# mak1 (Peroxide stress-activated histidine kinase mak1) in Schizosaccharomyces pombe

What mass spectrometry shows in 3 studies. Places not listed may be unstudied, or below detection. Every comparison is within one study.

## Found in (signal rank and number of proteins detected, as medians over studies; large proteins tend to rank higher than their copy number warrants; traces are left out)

cultured cells: rank 2300 of 3600 (1 study)

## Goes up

fission yeast p41-nmt1:slp1 cells grown in EMM; thiamine (5 h, slp1 repression) vs 0 h: 2.8-fold (n=4)
Schizosaccharomyces pombe whole-cell lysates; phosphate-free medium for 8 h vs before starvation: 1.3-fold
Schizosaccharomyces pombe whole-cell lysates; phosphate-free medium for 12 h vs before starvation: 1.5-fold
Schizosaccharomyces pombe whole-cell lysates; phosphate-free medium for 24 h vs before starvation: 1.8-fold